# Lcn3 (Vomeronasal secretory protein 1) in Mus musculus [Q62471]

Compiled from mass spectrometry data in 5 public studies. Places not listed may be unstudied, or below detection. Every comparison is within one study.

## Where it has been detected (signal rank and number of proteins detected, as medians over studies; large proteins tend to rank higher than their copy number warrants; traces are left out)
* saliva; #78 of 2700 (1 study)
* oral lavage; #36 of 200 (1 study)
* urine; #420 of 2000 (1 study)
* feces (microbial community with Mus musculus); #380 of 750 (1 study)
* feces; #620 of 990 (1 study)